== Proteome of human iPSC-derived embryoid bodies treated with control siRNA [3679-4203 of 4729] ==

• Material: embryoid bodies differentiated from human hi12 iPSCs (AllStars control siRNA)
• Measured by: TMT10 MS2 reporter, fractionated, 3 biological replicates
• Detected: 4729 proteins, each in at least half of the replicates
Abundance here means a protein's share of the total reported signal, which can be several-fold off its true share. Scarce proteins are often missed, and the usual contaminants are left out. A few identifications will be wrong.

gene	protein	amount (ppm)
SCAMP3	Secretory carrier-associated membrane protein 3	21
MRPL50	Large ribosomal subunit protein mL50	21
MED16	Mediator of RNA polymerase II transcription subunit 16	21
MTMR9	Myotubularin-related protein 9	21
RSRC2	Arginine/serine-rich coiled-coil protein 2	21
POLR1F	DNA-directed RNA polymerase I subunit RPA43	21
TBL1Y	F-box-like/WD repeat-containing protein TBL1Y	21
BSDC1	BSD domain-containing protein 1	21
NEDD1	Protein NEDD1	21
NCBP3	Nuclear cap-binding protein subunit 3	21
ARMCX2	Armadillo repeat-containing X-linked protein 2	21
INTS9	Integrator complex subunit 9	21
BRD2	Bromodomain-containing protein 2	21
BCL7A	B-cell CLL/lymphoma 7 protein family member A	21
NPNT	Nephronectin	21
SALL3/SALL1	Sal-like protein 3	20
VPS28	Vacuolar protein sorting-associated protein 28 homolog	20
BUB1	Mitotic checkpoint serine/threonine-protein kinase BUB1	20
ENDOD1	Endonuclease domain-containing 1 protein	20
ZNF451	E3 SUMO-protein ligase ZNF451	20
DR1	Protein Dr1	20
MRPL35	Large ribosomal subunit protein bL35m	20
VPS35L	VPS35 endosomal protein-sorting factor-like	20
PDLIM2	PDZ and LIM domain protein 2	20
NAGLU	Alpha-N-acetylglucosaminidase	20
TRAPPC6B	Trafficking protein particle complex subunit 6B	20
MRPL32	Large ribosomal subunit protein bL32m	20
TMEM97	Sigma intracellular receptor 2	20
MRPL27	Large ribosomal subunit protein bL27m	20
SMIM12	Small integral membrane protein 12	20
BRCC3	Lys-63-specific deubiquitinase BRCC36	20
GABPB1/GABPB2	GA-binding protein subunit beta-1	20
SKA2	Spindle and kinetochore-associated protein 2	20
GTF2E1	General transcription factor IIE subunit 1	20
LRCH3	DISP complex protein LRCH3	20
TP53BP2	Apoptosis-stimulating of p53 protein 2	20
NDUFB1	NADH dehydrogenase [ubiquinone] 1 beta subcomplex subunit 1	20
RALGPS2	Ras-specific guanine nucleotide-releasing factor RalGPS2	20
DENND10/DENND10P1	DENN domain-containing protein 10	20
PUM2	Pumilio homolog 2	20
DNAJC16	DnaJ homolog subfamily C member 16	20
GFM2	Ribosome-releasing factor 2, mitochondrial	20
TMEM115	Transmembrane protein 115	20
DDX49	Probable ATP-dependent RNA helicase DDX49	20
CERS5/CERS6	Ceramide synthase 5	20
SLC7A3	Cationic amino acid transporter 3	20
PPL	Periplakin	20
TOM1	Target of Myb1 membrane trafficking protein	20
MRPL46	Large ribosomal subunit protein mL46	20
FOXRED1	FAD-dependent oxidoreductase domain-containing protein 1	20
TBPL1	TATA box-binding protein-like 1	20
WDR74	WD repeat-containing protein 74	20
SLC44A1	Choline transporter-like protein 1	20
WDSUB1	WD repeat, SAM and U-box domain-containing protein 1	20
DVL2	Segment polarity protein dishevelled homolog DVL-2	20
SLC38A10	Solute carrier family 38 member 10	20
DAXX	Death domain-associated protein 6	20
HS2ST1	Heparan sulfate 2-O-sulfotransferase 1	20
NOP9	Nucleolar protein 9	20
INTS8	Integrator complex subunit 8	20
STIM1	Stromal interaction molecule 1	20
SEL1L	Protein sel-1 homolog 1	20
MEX3A	RNA-binding protein MEX3A	20
PRSS23	Serine protease 23	20
MRPS6	Small ribosomal subunit protein bS6m	20
SGTB	Small glutamine-rich tetratricopeptide repeat-containing protein beta	20
COMMD9	COMM domain-containing protein 9	20
GDAP1	Ganglioside-induced differentiation-associated protein 1	20
ZC3H7A	Zinc finger CCCH domain-containing protein 7A	20
GALE	UDP-glucose 4-epimerase	19
RUFY3	Protein RUFY3	19
ZNF512	Zinc finger protein 512	19
POLR1E	DNA-directed RNA polymerase I subunit RPA49	19
VAV2	Guanine nucleotide exchange factor VAV2	19
TONSL	Tonsoku-like protein	19
GINS2	DNA replication complex GINS protein PSF2	19
RPAP1	RNA polymerase II-associated protein 1	19
GTPBP6	Putative GTP-binding protein 6	19
AUH	Methylglutaconyl-CoA hydratase, mitochondrial	19
RHOT1	Mitochondrial Rho GTPase 1	19
CLCN3/CLCN5/CLCN4	H(+)/Cl(-) exchange transporter 3	19
NDUFAF3	NADH dehydrogenase [ubiquinone] 1 alpha subcomplex assembly factor 3	19
LSM3	U6 snRNA-associated Sm-like protein LSm3	19
PPFIA4	Liprin-alpha-4	19
INTS1	Integrator complex subunit 1	19
LRSAM1	E3 ubiquitin-protein ligase LRSAM1	19
CDK2	Cyclin-dependent kinase 2	19
DHX33	ATP-dependent RNA helicase DHX33	19
ASDURF	ASNSD1 upstream open reading frame protein	19
RUSF1	RUS family member 1	19
ZNF593	Zinc finger protein 593	19
RCC1L	RCC1-like G exchanging factor-like protein	19
MCAM	Cell surface glycoprotein MUC18	19
LYRM7	Complex III assembly factor LYRM7	19
STEEP1	STING ER exit protein	19
CALCOCO2	Calcium-binding and coiled-coil domain-containing protein 2	19
MMP15	Matrix metalloproteinase-15	19
NDUFA13	NADH dehydrogenase [ubiquinone] 1 alpha subcomplex subunit 13	19
HERC2	E3 ubiquitin-protein ligase HERC2	19
CDCA8	Borealin	19
OVCA2	Esterase OVCA2	19
DOCK1	Dedicator of cytokinesis protein 1	19
CDIPT	CDP-diacylglycerol--inositol 3-phosphatidyltransferase	19
CIAO2B	Cytosolic iron-sulfur assembly component 2B	19
POLR3B	DNA-directed RNA polymerase III subunit RPC2	19
CNOT8	CCR4-NOT transcription complex subunit 8	19
H7C417	CRAL-TRIO domain-containing protein	19
VPS53	Vacuolar protein sorting-associated protein 53 homolog	19
CHD2	Chromodomain-helicase-DNA-binding protein 2	19
IGBP1	Immunoglobulin-binding protein 1	19
CDC25C	M-phase inducer phosphatase 3	19
JAGN1	Protein jagunal homolog 1	19
TLK2	Serine/threonine-protein kinase tousled-like 2	19
BCKDHA	2-oxoisovalerate dehydrogenase subunit alpha, mitochondrial	19
EIF4E2	Eukaryotic translation initiation factor 4E type 2	19
METTL2A/METTL2B	tRNA N(3)-cytidine methyltransferase METTL2A	19
RALBP1	RalA-binding protein 1	19
CCNH	Cyclin-H	19
NECAP1	Adaptin ear-binding coat-associated protein 1	19
YIPF3	Protein YIPF3	19
RNASEH2C	Ribonuclease H2 subunit C	19
GTF2E2	Transcription initiation factor IIE subunit beta	19
POU2F1	POU domain, class 2, transcription factor 1	19
NLE1	Notchless protein homolog 1	19
MSH3	DNA mismatch repair protein Msh3	19
DEGS1	Sphingolipid delta(4)-desaturase DES1	18
MGA	MAX gene-associated protein	18
NPM3	Nucleoplasmin-3	18
VPS37A	Vacuolar protein sorting-associated protein 37A	18
TERF1	Telomeric repeat-binding factor 1	18
GTPBP10	GTP-binding protein 10	18
KIAA1217	Sickle tail protein homolog	18
ACAD8	Isobutyryl-CoA dehydrogenase, mitochondrial	18
NSD1	Histone-lysine N-methyltransferase, H3 lysine-36 specific	18
POLR3C	DNA-directed RNA polymerase III subunit RPC3	18
PAFAH1B2	Platelet-activating factor acetylhydrolase IB subunit alpha2	18
DDX31	ATP-dependent DNA helicase DDX31	18
EMILIN2	EMILIN-2	18
ADAMTS9	A disintegrin and metalloproteinase with thrombospondin motifs 9	18
IRF3	Interferon regulatory factor 3	18
PPP1R21	Protein phosphatase 1 regulatory subunit 21	18
OSTM1	Osteopetrosis-associated transmembrane protein 1	18
KDM4A	Lysine-specific demethylase 4A	18
RPL22L1	Ribosomal protein eL22-like	18
FRYL	Protein furry homolog-like	18
XRN1	5'-3' exoribonuclease 1	18
RING1	E3 ubiquitin-protein ligase RING1	18
ISOC2	Isochorismatase domain-containing protein 2	18
DDX28	Probable ATP-dependent RNA helicase DDX28	18
APAF1	Apoptotic protease-activating factor 1	18
WASF1	Actin-binding protein WASF1	18
GNB4	Guanine nucleotide-binding protein subunit beta-4	18
N4BP1	NEDD4-binding protein 1	18
DSCC1	Sister chromatid cohesion protein DCC1	18
ANO6	Anoctamin-6	18
SLC20A1	Sodium-dependent phosphate transporter 1	18
TAF10	Transcription initiation factor TFIID subunit 10	18
FZD2/FZD7	Frizzled-2	18
ORC5	Origin recognition complex subunit 5	18
ELOVL5	Very long chain fatty acid elongase 5	18
HOMER3	Homer protein homolog 3	18
COQ9	Ubiquinone biosynthesis protein COQ9, mitochondrial	18
PRR14L	Protein PRR14L	18
SPAG5	Sperm-associated antigen 5	18
GINS1	DNA replication complex GINS protein PSF1	18
CLSTN1	Calsyntenin-1	18
RWDD4	RWD domain-containing protein 4	18
CD46	Membrane cofactor protein	18
ZNF320/ZNF845/ZNF761	Zinc finger protein 320	18
TUBGCP3	Gamma-tubulin complex component 3	18
ATG12	Ubiquitin-like protein ATG12	18
SARDH	Sarcosine dehydrogenase, mitochondrial	18
CHMP6	Charged multivesicular body protein 6	18
TEK	Angiopoietin-1 receptor	18
COMMD4	COMM domain-containing protein 4	18
POLR3A	DNA-directed RNA polymerase III subunit RPC1	18
SCLY	Selenocysteine lyase	18
STXBP4	Syntaxin-binding protein 4	18
TFB2M	Dimethyladenosine transferase 2, mitochondrial	17
FAH	Fumarylacetoacetase	17
CARS		17
PAK4	Serine/threonine-protein kinase PAK 4	17
GRK2	Beta-adrenergic receptor kinase 1	17
MTX3	Metaxin-3	17
SNCA/SNCB	Alpha-synuclein	17
MRPS12	Small ribosomal subunit protein uS12m	17
TMEM165	Putative divalent cation/proton antiporter TMEM165	17
GPR107	Protein GPR107	17
SLBP	Histone RNA hairpin-binding protein	17
ATAD3B	ATPase family AAA domain-containing protein 3B	17
MVB12A	Multivesicular body subunit 12A	17
ATP6V0A2	V-type proton ATPase 116 kDa subunit a 2	17
PIPSL	Putative PIP5K1A and PSMD4-like protein	17
CDH3	Cadherin-3	17
MTMR12	Myotubularin-related protein 12	17
THADA	tRNA (32-2'-O)-methyltransferase regulator THADA	17
CNOT7	CCR4-NOT transcription complex subunit 7	17
RMND5A	E3 ubiquitin-protein transferase RMND5A	17
EML1	Echinoderm microtubule-associated protein-like 1	17
ACSF2	Medium-chain acyl-CoA ligase ACSF2, mitochondrial	17
KGD4	Alpha-ketoglutarate dehydrogenase component 4	17
INTS7	Integrator complex subunit 7	17
FOLR1	Folate receptor alpha	17
RFK	Riboflavin kinase	17
ZNF280C	Zinc finger protein 280C	17
DNAJC5	DnaJ homolog subfamily C member 5	17
PREX1	Phosphatidylinositol 3,4,5-trisphosphate-dependent Rac exchanger 1 protein	17
NFATC2IP	NFATC2-interacting protein	17
NSUN6	tRNA (cytosine(72)-C(5))-methyltransferase NSUN6	17
DNAJB4	DnaJ homolog subfamily B member 4	17
SERPING1	Plasma protease C1 inhibitor	17
SMG1	Serine/threonine-protein kinase SMG1	17
GNAI1	Guanine nucleotide-binding protein G(i) subunit alpha-1	17
SLC25A15	Mitochondrial ornithine transporter 1	17
GTF2H1	General transcription factor IIH subunit 1	17
ARHGEF18	Rho guanine nucleotide exchange factor 18	17
COMMD6	COMM domain-containing protein 6	17
TMEM201	Transmembrane protein 201	17
NDUFB7	NADH dehydrogenase [ubiquinone] 1 beta subcomplex subunit 7	17
VPS45	Vacuolar protein sorting-associated protein 45	16
PAPOLG	Poly(A) polymerase gamma	16
APPL1	DCC-interacting protein 13-alpha	16
STIM2	Stromal interaction molecule 2	16
PEX3	Peroxisomal biogenesis factor 3	16
NUBP2	Cytosolic Fe-S cluster assembly factor NUBP2	16
ORC6	Origin recognition complex subunit 6	16
NUP42	Nucleoporin NUP42	16
USP28	Ubiquitin carboxyl-terminal hydrolase 28	16
DOHH	Deoxyhypusine hydroxylase	16
HTRA2	Serine protease HTRA2, mitochondrial	16
TBC1D9B	TBC1 domain family member 9B	16
CAMK1	Calcium/calmodulin-dependent protein kinase type 1	16
MATN2	Matrilin-2	16
MRPL4	Large ribosomal subunit protein uL4m	16
CCDC22	Coiled-coil domain-containing protein 22	16
LPCAT2	Lysophosphatidylcholine acyltransferase 2	16
PRC1	Protein regulator of cytokinesis 1	16
COG1	Conserved oligomeric Golgi complex subunit 1	16
TACO1	Translational activator of cytochrome c oxidase 1	16
PDCD2	Programmed cell death protein 2	16
LIG4	DNA ligase 4	16
MAPK7	Mitogen-activated protein kinase 7	16
BCL2L13	Bcl-2-like protein 13	16
BEND3	BEN domain-containing protein 3	16
BRD8	Bromodomain-containing protein 8	16
OBSL1	Obscurin-like protein 1	16
WIPF1	WAS/WASL-interacting protein family member 1	16
MORC3	MORC family CW-type zinc finger protein 3	16
RPS19BP1	Active regulator of SIRT1	16
GTF2H4	General transcription factor IIH subunit 4	16
DNA2	DNA replication ATP-dependent helicase/nuclease DNA2	16
SRPK1	SRSF protein kinase 1	16
GSTZ1	Maleylacetoacetate isomerase	16
DNAJC21	DnaJ homolog subfamily C member 21	16
ANKHD1	Ankyrin repeat and KH domain-containing protein 1	16
ABLIM3	Actin-binding LIM protein 3	16
SPAST	Spastin	16
DPY30	Protein dpy-30 homolog	15
PARL	Presenilin-associated rhomboid-like protein, mitochondrial	15
VGLL4	Transcription cofactor vestigial-like protein 4	15
RPUSD2	Pseudouridylate synthase RPUSD2	15
PAAF1	Proteasomal ATPase-associated factor 1	15
MYADM	Myeloid-associated differentiation marker	15
WASHC3	WASH complex subunit 3	15
LZIC	Protein LZIC	15
CACNA2D1	Voltage-dependent calcium channel subunit alpha-2/delta-1	15
TOR1B	Torsin-1B	15
NOP10	H/ACA ribonucleoprotein complex subunit 3	15
PHF2	Lysine-specific demethylase PHF2	15
RECQL5	ATP-dependent DNA helicase Q5	15
RPIA	Ribose-5-phosphate isomerase	15
NSD3	Histone-lysine N-methyltransferase NSD3	15
WDFY1	WD repeat and FYVE domain-containing protein 1	15
BRAT1	Integrator complex assembly factor BRAT1	15
COL11A1	Collagen alpha-1(XI) chain	15
SMIM20	Small integral membrane protein 20	15
NHEJ1	Non-homologous end-joining factor 1	15
SUMF2	Inactive C-alpha-formylglycine-generating enzyme 2	15
LSM8	U6 snRNA-associated Sm-like protein LSm8	15
FMNL3	Formin-like protein 3	15
HABP4	Intracellular hyaluronan-binding protein 4	15
GRIPAP1	GRIP1-associated protein 1	15
APOBEC3C	DNA dC->dU-editing enzyme APOBEC-3C	15
UQCRH/UQCRHL	Cytochrome b-c1 complex subunit 6, mitochondrial	15
ABRAXAS2	BRISC complex subunit Abraxas 2	15
C2orf69	Mitochondrial protein C2orf69	15
ZBTB8OS	Protein archease	15
OTUD6B	Deubiquitinase OTUD6B	15
RIOK3	Serine/threonine-protein kinase RIO3	15
UBAC2	Ubiquitin-associated domain-containing protein 2	15
MED12L	Mediator of RNA polymerase II transcription subunit 12-like protein	15
DAPK1	Death-associated protein kinase 1	15
PLIN2	Perilipin-2	15
GGA1	ADP-ribosylation factor-binding protein GGA1	15
HECTD3	E3 ubiquitin-protein ligase HECTD3	15
MLKL	Mixed lineage kinase domain-like protein	15
RSPRY1	RING finger and SPRY domain-containing protein 1	15
RIOX1	Ribosomal oxygenase 1	15
BLTP3A	Bridge-like lipid transfer protein family member 3A	15
DLC1	Rho GTPase-activating protein 7	15
SLMAP	Sarcolemmal membrane-associated protein	15
BRD1	Bromodomain-containing protein 1	15
INPP5F	Phosphatidylinositide phosphatase SAC2	15
CINP	Cyclin-dependent kinase 2-interacting protein	14
AK6	Adenylate kinase isoenzyme 6	14
RREB1	Ras-responsive element-binding protein 1	14
FAM3A	Protein FAM3A	14
OTUD4	OTU domain-containing protein 4	14
ALG5	Dolichyl-phosphate beta-glucosyltransferase	14
KMT2D	Histone-lysine N-methyltransferase 2D	14
ALG2	Alpha-1,3/1,6-mannosyltransferase ALG2	14
NFRKB	Nuclear factor related to kappa-B-binding protein	14
CPZ	Carboxypeptidase Z	14
TCF20	Transcription factor 20	14
HAUS8	HAUS augmin-like complex subunit 8	14
KIF14	Kinesin-like protein KIF14	14
SSNA1	Microtubule nucleation factor SSNA1	14
RGS10	Regulator of G-protein signaling 10	14
GOSR2	Golgi SNAP receptor complex member 2	14
ENDOG	Endonuclease G, mitochondrial	14
FKBP11	Peptidyl-prolyl cis-trans isomerase FKBP11	14
RRP8	Ribosomal RNA-processing protein 8	14
TRAM1	Translocating chain-associated membrane protein 1	14
TTC9C	Tetratricopeptide repeat protein 9C	14
UBXN1	UBX domain-containing protein 1	14
GGT1/GGT3P/GGT2P	Glutathione hydrolase 1 proenzyme	14
PRUNE1	Exopolyphosphatase PRUNE1	14
MIER3	Mesoderm induction early response protein 3	14
GPAT4	Glycerol-3-phosphate acyltransferase 4	14
UBE3C	Ubiquitin-protein ligase E3C	14
ELF2	ETS-related transcription factor Elf-2	14
CCDC117	Coiled-coil domain-containing protein 117	14
ASCC2	Activating signal cointegrator 1 complex subunit 2	14
KMT2C	Histone-lysine N-methyltransferase 2C	14
HARS2	Histidine--tRNA ligase, mitochondrial	14
TAMM41	Phosphatidate cytidylyltransferase, mitochondrial	14
CRELD1	Protein disulfide isomerase CRELD1	14
KBTBD2	Kelch repeat and BTB domain-containing protein 2	14
MEPCE	7SK snRNA methylphosphate capping enzyme	14
MRM3	rRNA methyltransferase 3, mitochondrial	14
HEATR3	HEAT repeat-containing protein 3	13
NSL1	Kinetochore-associated protein NSL1 homolog	13
RTN4IP1	NAD(P)H oxidoreductase RTN4IP1, mitochondrial	13
TRPV2	Transient receptor potential cation channel subfamily V member 2	13
PIKFYVE	1-phosphatidylinositol 3-phosphate 5-kinase	13
BAG4	BAG family molecular chaperone regulator 4	13
MTRES1	Mitochondrial transcription rescue factor 1	13
CDK2AP1/CDK2AP2	Cyclin-dependent kinase 2-associated protein 1	13
GATA4	Transcription factor GATA-4	13
HVCN1	Voltage-gated hydrogen channel 1	13
RSL24D1	Probable ribosome biogenesis protein RLP24	13
ASCC1	Activating signal cointegrator 1 complex subunit 1	13
ZNF574	Zinc finger protein 574	13
CHTF18	Chromosome transmission fidelity protein 18 homolog	13
ART4	Ecto-ADP-ribosyltransferase 4	13
TARBP2	RISC-loading complex subunit TARBP2	13
DCTN6	Dynactin subunit 6	13
PDSS2	All trans-polyprenyl-diphosphate synthase PDSS2	13
CRBN	Protein cereblon	13
PI4KA	Phosphatidylinositol 4-kinase alpha	13
METTL17	Ribosome assembly protein METTL17, mitochondrial	13
TNNT2	Troponin T, cardiac muscle	13
KEAP1	Kelch-like ECH-associated protein 1	13
RNGTT	mRNA-capping enzyme	13
MTHFR	Methylenetetrahydrofolate reductase (NADPH)	13
FMNL2	Formin-like protein 2	13
STX4	Syntaxin-4	13
BIRC2	Baculoviral IAP repeat-containing protein 2	13
DIPK2A	Divergent protein kinase domain 2A	13
GRIP1	Glutamate receptor-interacting protein 1	13
MED25	Mediator of RNA polymerase II transcription subunit 25	13
CHKA	Choline kinase alpha	13
DHX37	Probable ATP-dependent RNA helicase DHX37	13
HRAS	GTPase HRas	13
PDXK	Pyridoxal kinase	13
DCUN1D3	DCN1-like protein 3	13
IGFBP2	Insulin-like growth factor-binding protein 2	13
NDUFAF7	Protein arginine methyltransferase NDUFAF7, mitochondrial	13
GAMT	Guanidinoacetate N-methyltransferase	13
NCOR2	Nuclear receptor corepressor 2	13
ACAD11	Acyl-CoA dehydrogenase family member 11	13
DNAJC1	DnaJ homolog subfamily C member 1	13
ACTR5	Actin-related protein 5	13
COX19	Cytochrome c oxidase assembly protein COX19	13
PAXBP1	PAX3- and PAX7-binding protein 1	13
TMEM126A	Transmembrane protein 126A	13
CACHD1	VWFA and cache domain-containing protein 1	13
RDH14	Retinol dehydrogenase 14	13
SAP30L	Histone deacetylase complex subunit SAP30L	13
TSC2	Tuberin	13
KCTD9	BTB/POZ domain-containing protein KCTD9	13
CUSTOS	Protein CUSTOS	13
WIPF2	WAS/WASL-interacting protein family member 2	13
UBE2J1	Ubiquitin-conjugating enzyme E2 J1	13
AGBL2	Cytosolic carboxypeptidase 2	12
ZNF609	Zinc finger protein 609	12
C9orf78	Splicing factor C9orf78	12
MID1IP1	Mid1-interacting protein 1	12
TOM1L1	TOM1-like protein 1	12
DUSP23	Dual specificity protein phosphatase 23	12
POLR2M	DNA-directed RNA polymerase II subunit GRINL1A	12
MZT2B/MZT2A	Mitotic-spindle organizing protein 2B	12
GORASP1	Golgi reassembly-stacking protein 1	12
MRPL42	Large ribosomal subunit protein mL42	12
TRIM26	Tripartite motif-containing protein 26	12
SLC39A11	Zinc transporter ZIP11	12
TMEM230	Transmembrane protein 230	12
SKA1	SKA complex subunit 1	12
MYD88	Myeloid differentiation primary response protein MyD88	12
JCAD	Junctional cadherin 5-associated protein	12
MOB2	MOB kinase activator 2	12
TPP1	Tripeptidyl-peptidase 1	12
BCR	Breakpoint cluster region protein	12
BRAP	BRCA1-associated protein	12
NISCH	Nischarin	12
MTFR1L	Mitochondrial fission regulator 1-like	12
CMSS1	Protein CMSS1	12
FGD6	FYVE, RhoGEF and PH domain-containing protein 6	12
PCDH18	Protocadherin-18	12
AGO1	Protein argonaute-1	12
ALG6	Dolichyl pyrophosphate Man9GlcNAc2 alpha-1,3-glucosyltransferase	12
OSTF1	Osteoclast-stimulating factor 1	12
DNAJB9	DnaJ homolog subfamily B member 9	12
ERCC3	General transcription and DNA repair factor IIH helicase/translocase subunit XPB	12
ROR2	Tyrosine-protein kinase transmembrane receptor ROR2	12
FIBP	Acidic fibroblast growth factor intracellular-binding protein	12
PKN1	Serine/threonine-protein kinase N1	12
ZNF217	Zinc finger protein 217	12
INTS4	Integrator complex subunit 4	12
PIGK	GPI-anchor transamidase	12
DNAH2	Dynein axonemal heavy chain 2	12
TRIM65	E3 ubiquitin-protein ligase TRIM65	12
MRPL51	Large ribosomal subunit protein mL51	12
NUDT2	Bis(5'-nucleosyl)-tetraphosphatase [asymmetrical]	12
DOCK4	Dedicator of cytokinesis protein 4	12
PPP1R14B	Protein phosphatase 1 regulatory subunit 14B	12
CEP43	Centrosomal protein 43	12
COX5A	Cytochrome c oxidase subunit 5A, mitochondrial	12
HMGN3	High mobility group nucleosome-binding domain-containing protein 3	12
PPP4C	Serine/threonine-protein phosphatase 4 catalytic subunit	12
RANBP9	Ran-binding protein 9	12
CRLF3	Cytokine receptor-like factor 3	12
BASP1	Brain acid soluble protein 1	12
DPY19L1	Protein C-mannosyl-transferase DPY19L1	12
GNB1L	Guanine nucleotide-binding protein subunit beta-like protein 1	12
GMEB1	Glucocorticoid modulatory element-binding protein 1	12
PRKCE	Protein kinase C epsilon type	12
GTF2A1	Transcription initiation factor IIA subunit 1	12
NT5C3A	Cytosolic 5'-nucleotidase 3A	12
COX20	Cytochrome c oxidase assembly protein COX20, mitochondrial	12
STARD9	StAR-related lipid transfer protein 9	12
METTL26	Methyltransferase-like 26	12
RB1CC1	RB1-inducible coiled-coil protein 1	12
ESS2	Splicing factor ESS-2 homolog	12
INTS14	Integrator complex subunit 14	12
EI24	Etoposide-induced protein 2.4 homolog	11
MT1F	Metallothionein-1F	11
SNX8	Sorting nexin-8	11
DUS3L	tRNA-dihydrouridine(47) synthase [NAD(P)(+)]-like	11
TACC2	Transforming acidic coiled-coil-containing protein 2	11
MTMR2	Phosphatidylinositol-3,5-bisphosphate 3-phosphatase MTMR2	11
PPP6R1	Serine/threonine-protein phosphatase 6 regulatory subunit 1	11
IRF2BP1	Interferon regulatory factor 2-binding protein 1	11
DCP2	m7GpppN-mRNA hydrolase	11
TCF25	Ribosome quality control complex subunit TCF25	11
PTK2B	Protein-tyrosine kinase 2-beta	11
CHEK2	Serine/threonine-protein kinase Chk2	11
PLA2G15	Lysosomal phospholipase A and acyltransferase	11
ZFP36L2	mRNA decay activator protein ZFP36L2	11
FRZB	Secreted frizzled-related protein 3	11
C11orf54	Ester hydrolase C11orf54	11
LGALSL	Galectin-related protein	11
TBXT	T-box transcription factor T	11
CD2BP2	CD2 antigen cytoplasmic tail-binding protein 2	11
RAPGEF2	Rap guanine nucleotide exchange factor 2	11
URB1	Nucleolar pre-ribosomal-associated protein 1	11
MGAT2	Alpha-1,6-mannosyl-glycoprotein 2-beta-N-acetylglucosaminyltransferase	11
ASPSCR1	Tether containing UBX domain for GLUT4	11
CTIF	CBP80/20-dependent translation initiation factor	11
AVL9	Late secretory pathway protein AVL9 homolog	11
EGLN1	Egl nine homolog 1	11
DENND1A	DENN domain-containing protein 1A	11
ISY1	Pre-mRNA-splicing factor ISY1 homolog	11
MICOS13	MICOS complex subunit MIC13	11
HOXB8	Homeobox protein Hox-B8	11
PARS2	Probable proline--tRNA ligase, mitochondrial	11
GCAT	2-amino-3-ketobutyrate coenzyme A ligase, mitochondrial	11
ZNF143/ZNF76	Zinc finger protein 143	11
MPDU1	Mannose-P-dolichol utilization defect 1 protein	11
TRIM5	Tripartite motif-containing protein 5	11
MAIP1	m-AAA protease-interacting protein 1, mitochondrial	11
BID	BH3-interacting domain death agonist	11
ARID1B	AT-rich interactive domain-containing protein 1B	11
NOL4L	Nucleolar protein 4-like	11
KDM6A	Histone demethylase UTY	11
IREB2	Iron-responsive element-binding protein 2	11
SH3PXD2A	SH3 and PX domain-containing protein 2A	11
LENG8	Leukocyte receptor cluster member 8	11
NFS1	Cysteine desulfurase	11
TPRKB	EKC/KEOPS complex subunit TPRKB	11
TBC1D22A	TBC1 domain family member 22A	11
FST	Follistatin	11
MOCS3	Adenylyltransferase and sulfurtransferase MOCS3	10
ETNK1	Ethanolamine kinase 1	10
UHRF2	E3 ubiquitin-protein ligase UHRF2	10
HDAC7	Histone deacetylase 7	10
OBI1	ORC ubiquitin ligase 1	10
TIAM1	Rho guanine nucleotide exchange factor TIAM1	10
CDC20	Cell division cycle protein 20 homolog	10
TOMM6	Mitochondrial import receptor subunit TOM6 homolog	10
MRPL28	Large ribosomal subunit protein bL28m	10
SLC12A9	Solute carrier family 12 member 9	10
ORMDL1/ORMDL2/ORMDL3	ORM1-like protein 1	10
RELCH	RAB11-binding protein RELCH	10
CDK5RAP2	CDK5 regulatory subunit-associated protein 2	10
VAMP5	Vesicle-associated membrane protein 5	10
CNOT10	CCR4-NOT transcription complex subunit 10	10
STX8	Syntaxin-8	10
LRRN4	Leucine-rich repeat neuronal protein 4	10
HAUS4	HAUS augmin-like complex subunit 4	10
SMAD2	Mothers against decapentaplegic homolog 2	10
WDR41	WD repeat-containing protein 41	10
RASA2	Ras GTPase-activating protein 2	10
BUB1B	Mitotic checkpoint serine/threonine-protein kinase BUB1 beta	10
MFF	Mitochondrial fission factor	10